# ptsG – PTS system glucose-specific EIICB component in Escherichia coli

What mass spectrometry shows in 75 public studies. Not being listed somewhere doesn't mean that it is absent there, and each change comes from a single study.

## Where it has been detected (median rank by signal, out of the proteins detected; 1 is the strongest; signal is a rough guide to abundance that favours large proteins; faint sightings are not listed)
  cultured cells (Escherichia coli with Escherichia virus T7) — #190 of 2700 (1 study)
  bdelloplasts (Escherichia coli with Bdellovibrio bacteriovorus) — #150 of 670 (1 study)
  biofilm — #400 of 2100 (2 studies, 280 to 520)
  cultured cells — #420 of 1700 (60 studies, middle half 260 to 560)
  cultured cells (Escherichia coli with Eggerthella lenta) — #400 of 1300 (1 study)
  cultured cells (Escherichia coli with Escherichia phage hildybeyeler) — #560 of 2400 (1 study)
  cultured cells (Escherichia coli with Piromyces finnis) — #610 of 1600 (1 study)
  SNU-C5 cells (Homo sapiens with Escherichia coli) — #4500 of 9100 (1 study)

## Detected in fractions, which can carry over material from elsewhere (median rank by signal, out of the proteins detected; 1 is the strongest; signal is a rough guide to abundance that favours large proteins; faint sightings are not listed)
  cultured cells, outer membrane — #14 of 400 (1 study)
  cultured cells, membrane vesicles, gradient fraction 4 — #33 of 2000 (1 study)
  cultured cells, membrane vesicles, gradient fraction 5 — #38 of 2000 (1 study)
  cultured cells, membrane vesicles, gradient fraction 3 — #39 of 1600 (1 study)
  cultured cells, Tris/Triton X-100-soluble fraction — #32 of 820 (1 study)
  cultured cells, membrane vesicles, gradient fraction 6 — #52 of 2000 (1 study)
  cultured cells, membranes — #57 of 1600 (2 studies, 51 to 63)
  cultured cells, membrane vesicles, gradient fraction 2 — #43 of 760 (1 study)
  cultured cells, membrane vesicles, gradient fraction 7 — #75 of 2000 (1 study)
  cultured cells, membrane vesicles, gradient fraction 11 — #91 of 1900 (1 study)
  cultured cells, protein aggregates — #110 of 2400 (1 study)
  cultured cells, Tris/SDS-soluble fraction — #71 of 650 (1 study)
  cultured cells, 50S ribosomal particles — #89 of 860 (1 study)
  cultured cells, inclusion bodies — #110 of 1100 (1 study)
  cultured cells, membrane vesicles, gradient fraction 8 — #150 of 2000 (1 study)
  cultured cells, 30S ribosomal particles — #170 of 1000 (1 study)
  cultured cells, insoluble fraction — #240 of 2000 (2 studies, 150 to 330)
  cultured cells, 40S particles — #190 of 1000 (1 study)
  cultured cells, soluble high molecular weight fraction — #470 of 1800 (1 study)

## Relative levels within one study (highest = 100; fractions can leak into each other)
  fractions of cultured cells: membrane vesicles, gradient fraction 4 100, membrane vesicles, gradient fraction 3 91, membrane vesicles, gradient fraction 5 78, membrane vesicles, gradient fraction 2 64, down to membrane vesicles 30
  fractions of cultured cells: Tris/Triton X-100-soluble fraction 100, Tris/SDS-soluble fraction 39, Tris-soluble fraction 1

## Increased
  periplasmic hGH production (Hbp signal peptide) vs empty vector — Escherichia coli W3110 Δrha cells carrying a rhamnose-inducible expression vector, grown in LB — quantified only in Hbp-hGH (n=3)
  90 min outgrowth vs stationary phase (0 min) — Escherichia coli K-12 cells growing in LB — 2.5× (n=2)
  RNase digestion vs no RNase — OOPS interphase (protein-RNA adducts) from UV-cross-linked Escherichia coli cells — 3.2× (n=4)
  nitroxoline-resistant mutant M10 vs wild type — Escherichia coli ATCC 25922 grown to early stationary phase in Mueller-Hinton broth — 1.5× (n=4)
  evolved K4Me1 vs K4e parental strain, during mevalonate production — engineered formatotrophic Escherichia coli K4 strains carrying the mevalonate pathway plasmid — 1.6× (n=4)
  lyophilized vs flash-frozen cell pellets before bead-beating — cultured Escherichia coli K-12 MG1655 cells grown in LB broth — 2.3× (n=5)
  EPEC-0 infection (2 h) vs uninfected — human SNU-C5 colorectal cancer cells — 11× (n=2)
  EPEC-1 infection (2 h) vs uninfected — human SNU-C5 colorectal cancer cells — 59× (n=2)
  EPEC-2 infection (2 h) vs uninfected — human SNU-C5 colorectal cancer cells — 51× (n=2)
  EPEC-1 TirAA infection (2 h) vs uninfected — human SNU-C5 colorectal cancer cells — 75× (n=2)

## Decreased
  dnaKJ deletion vs wild type — Escherichia coli MG1655 cells grown in LB — 2.2× (n=2)
  dnaKJ and lon deletion vs wild type — Escherichia coli MG1655 cells grown in LB — 2.9× (n=2)
  human serum vs RPMI medium, 2 h — Escherichia coli clinical strain B36 cells — 1.5× (n=6)
  human serum vs RPMI medium, 2 h — Escherichia coli clinical strain MS14384 cells — 1.6× (n=6)
  aerobic vs anaerobic growth, wild type — Escherichia coli K-12 MG1655 cells grown in MOPS glucose minimal medium — 1.6× (n=3)
  strain LY177 vs strain BW25113, both in glucose — Escherichia coli cells grown in M9 minimal medium — 3.3× (n=3)
  stationary phase (22 h) vs exponential phase (3 h) — Escherichia coli BLR(DE3) cells grown in Luria Bertani broth — 13× (n=5)
  Resc4 expression vs natural metC expression — soluble fraction of E. coli delta metC cells grown in minimal medium to stationary phase — 2.9× (n=3)

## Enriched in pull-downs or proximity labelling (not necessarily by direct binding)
  PpiD-SPA pull-down vs control pull-down — anti-FLAG pull-downs of peptidisc-reconstituted membrane proteome from Escherichia coli K-12 cells — 2× (n=6)

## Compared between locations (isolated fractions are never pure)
  Tris/Triton X-100-soluble fraction vs Tris-soluble fraction — Escherichia coli K-12 MG1655 cells grown in LB to early stationary phase — 990× higher (n=3)
  Tris/SDS-soluble fraction vs Tris-soluble fraction — Escherichia coli K-12 MG1655 cells grown in LB to early stationary phase — 250× higher (n=3)